PLA2G4F (Cytosolic phospholipase A2 zeta) in Homo sapiens

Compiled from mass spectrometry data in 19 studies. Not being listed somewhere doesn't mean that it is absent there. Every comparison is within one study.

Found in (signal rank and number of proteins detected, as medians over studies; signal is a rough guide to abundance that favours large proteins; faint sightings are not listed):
• skin | #1300 of 4500 (4 studies, 580 to 3100)
• NT2-D1 cells | #2100 of 4800 (1 study)
• organotypic epidermis | #2600 of 6700 (1 study)
• skin organoid epidermis | #3000 of 7100 (1 study)
• kidney | #2500 of 4700 (2 studies, 2100 to 3000)
• kidney tubules | #2600 of 5000 (1 study)
• kidney cortex | #3000 of 6200 (1 study)
• epidermis of skin equivalent | #2500 of 3700 (1 study)
• skeletal muscle | #3500 of 5100 (1 study)
• colon goblet cells | #4500 of 6800 (1 study)

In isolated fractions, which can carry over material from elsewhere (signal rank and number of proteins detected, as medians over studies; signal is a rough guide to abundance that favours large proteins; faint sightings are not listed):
• skin, amyloid fibril extract | #470 of 1900 (1 study)

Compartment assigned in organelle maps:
• nucleus (UniProt gives cytoplasm and cytosol) | NCI-H2009 cells

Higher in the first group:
• basal-out suspension culture vs Matrigel culture, both in differentiation medium for 6 days — human jejunal enteroids derived from adult stem cells — quantified only in Basal-out enteroids (n=4)
• apical-out suspension culture vs Matrigel culture, both in differentiation medium for 6 days — human jejunal enteroids derived from adult stem cells — quantified only in Apical-out enteroids (n=4)

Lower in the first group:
• lesional vs non-lesional skin of psoriasis patients — laser-microdissected inner epidermis (excluding stratum corneum) of human skin biopsies — 1.9× (n=8)
• lesional psoriasis skin vs healthy control skin — laser-microdissected inner epidermis (excluding stratum corneum) of human skin biopsies — 2.1× (n=8)
• large cell carcinoma vs adenocarcinoma — early-stage non-small cell lung cancer tumours — 1.5× (n=22)
• large cell neuroendocrine carcinoma vs adenocarcinoma — early-stage non-small cell lung cancer tumours — 1.5× (n=10)
• skin incision vs contralateral non-incised skin — skin biopsies of human volunteers — 1.7× (n=21)